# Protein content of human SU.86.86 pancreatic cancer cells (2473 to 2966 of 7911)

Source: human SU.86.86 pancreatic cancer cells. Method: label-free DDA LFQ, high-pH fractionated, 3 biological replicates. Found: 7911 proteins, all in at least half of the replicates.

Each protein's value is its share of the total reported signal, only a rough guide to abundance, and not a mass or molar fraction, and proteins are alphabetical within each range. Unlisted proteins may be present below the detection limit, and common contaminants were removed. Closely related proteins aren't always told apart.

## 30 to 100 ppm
AAR2
ABCF3
ABI1
ACADSB
ACBD5
ACP2
ACP6
ADAM15
AGFG1
AHCYL1
AIFM2
AKAP1
AKAP8
AKAP8L
AKR1A1
AKR1B10
ALDH16A1
ALG1
ALKBH5
ANAPC1
ANKFY1
ANO10
APEH
APOE
ARAP1
ARFGAP2
ARFIP2
ARGLU1
ARMC10
ARMT1
ATP11A
ATP13A3
ATP5MF
ATP6V1C1
ATP6V1G1
ATPAF2
ATR
ATXN2
BAG5
BCL9L
BICD2
BIN1
BIRC6
BRI3BP
BTF3L4
C11orf98
C19orf47
CACTIN
CAPG
CARM1
CAVIN3
CBS
CCDC12
CCDC88C
CCDC90B
CD274
CD46
CD55
CDC23
CDC42EP1
CDH3
CDK2
CDK5RAP1
CDK6
CDKN2AIP
CEP131
CHAMP1
CHCHD2/CHCHD2P9
CHD7
CHID1
CIAPIN1
CIRBP
CISD1
CLIC4
CLNS1A
CLPP
CMSS1
CNBP
CNOT7
COG6
COG7
COG8
COIL
COPS3
COQ6
CORO7
CRELD2
CRK
CRTAP
CTCF
CTSS
CUSTOS
CWC22
CWC27
CYP51A1
CZIB
DBNL
DDT/DDTL
DDX20
DDX31
DERA
DHRS7B
DHX29
DHX57
DHX8
DICER1
DIPK2A
DMAP1
DNAAF5
DNAJB12
DPYSL3
DR1
DTX3L
DYNC1LI1
EARS2
EDF1
EFR3A
EIF2B1
EIF2B3
EIF2B4
ELOA
ELP1
EMC7
ENAH
ENG
ENY2
EP400
EPB41L1
EPN2
ERAL1
ERC1
ERCC2
ERLIN1
ESD
EXD2
EXOC1
EXOC4
EXOC5
EXOC7
EXOSC1
EXOSC4
EXOSC5
EXOSC8
EXOSC9
FAH
FAHD1
FAM114A1
FAM20B
FAR1
FAT1
FBXL18
FERMT2
FIBP
FKBP1A
FLAD1
FMNL2
FST
FTO
FUT6
FYCO1
GALNT4
GALNT5
GATAD2B
GATB
GBE1
GCDH
GCLM
GET4
GFUS
GGCX
GLRX
GNA13
GNPDA1
GOLPH3
GOSR2
GPAA1
GPR89B/GPR89A
GPX7
GPX8
GSK3B
GTF2H1
GTF3C2
H1-4
H6PD
HARS2
HCCS
HEBP1
HGS
HIGD1A
HIP1R
HLA-F
HLA-G
HNRNPH2
HPRT1
HTATSF1
IFI35
IFIT3
ILK
INTS4
INTS6
INTS7
IPO8
ISY1
ITGB8
ITM2B
ITPA
JMJD6
KIF20A
KLC1
KPNA6
L2HGDH
LACTB2
LANCL2
LARS2
LCLAT1
LGMN
LLGL2
LPCAT4
LPP
LPXN
LRCH4
LTN1
LYRM7
MACROH2A2
MAN1B1
MAP2K1
MARCHF5
MARK2
MBLAC2
MEAF6
MED1
MED17
MED20
MED23
MED4
MEPCE
MEST
METAP2
MFAP1
MFN1
MGA
MGLL
MIX23
MLPH
MORC3
MPG
MPHOSPH8
MRPL14
MRPL17
MRPL43
MRPL47
MRPL53
MRPL58
MRPS16
MRPS18B
MRPS28
MRPS34
MRRF
MSH3
MT-ND5
MTIF2
MUC13
MYG1
MYO5A
NAA10
NACC1
NAPG
NARS2
NCAPG2
NCBP3
NDUFA12
NDUFA13
NDUFA2
NDUFS4
NDUFS6
NELFB
NFIC
NHERF1
NIF3L1
NIT2
NMD3
NOB1
NOL4L
NOM1
NOSIP
NOTCH2
NPM3
NRP1
NSA2
NSD2
NT5C3A
NT5DC2
NUMB
NUMBL
NUP58
NVL
OASL
ORC3
ORC4
OSBPL5
OSMR
P3H1
PACSIN3
PALLD
PANX1
PARD3
PARD6B
PAWR
PCCA
PCCB
PDCD6
PDPR
PEA15
PEG10
PFAS
PFDN1
PFDN6
PFKM
PGLS
PHC2
PHF14
PIEZO1
PIGU
PIK3R4
PIP4K2C
PLAU
PLAUR
PLEKHA7
PLK1
PLSCR1
PNO1
PNPLA6
POLD2
POLR1B
POLRMT
POU2F1
PPAT
PPID
PPIE
PPIH
PPP2R1B
PPP2R5D
PPP5C
PQBP1
PRNP
PRRC1
PRRC2B
PRSS8
PSAT1
PSMB9
PSMD5
PTMS
PVR
PWP1
PXN
PYM1
QSOX2
RAB1A
RAB22A
RAB23
RAB27A
RAB31
RAB3D
RAB3GAP1
RAB5A
RAP1A
RAP1GDS1
RBM22
RBM6
RBP1
RETREG3
REXO4
RFT1
RGL2
RHOT1
RNASEH2A
ROCK1
RPA3
RPAP3
RPL36AL
RPL37A
RPL39P5/RPL39
RPS29
RRAS
RRM1
RRP7A
RRP8
RTCA
RTF1
RTN4IP1
RUSF1
SAMD4B
SAP30BP
SARM1
SCD
SCFD2
SCYL1
SEC24B
SEC24D
SEPHS1
SH3GLB1
SHTN1
SIGMAR1
SIL1
SLC12A7
SLC25A32
SLC25A4
SLC27A2
SLC30A1
SLC33A1
SLC38A2
SLC7A1
SLK
SMAP
SMARCA1
SNCA
SNX27
SNX5
SORBS2
SORD
SORL1
SPECC1L
SSR3
STAG1
STAM
STAU2
STEAP2
STRBP
STS
STUB1
STX16
STX18
STX6
STXBP1
SURF6
SWAP70
SYPL1
TAF4
TAGLN
TARS2
TBCD
TBXAS1
TES
THOC5
THY1
TIMM10
TIMM23/TIMM23B
TIMM29
TIMMDC1
TMED1
TMEM165
TMEM192
TMEM87A
TNFRSF10A
TNPO3
TOLLIP
TOR1A
TRABD
TRIOBP
TRMT2A
TRMT6
TRPC5
TSG101
TSNAX
TSPAN13
TTC1
TTC19
TUBG1
TXNDC17
UAP1
UBE2M
UBXN1
ULBP2/RAET1G/RAET1L
UROD
USP15
USP36
USP48
VAMP8
VPS13C
VPS4A
VPS4B
WDR11
WDR33
WIZ
WLS
WNK1
WTAP
YIPF4
YTHDF2
ZC3H13
ZMYM2
ZNF512
ZNF598
ZRANB2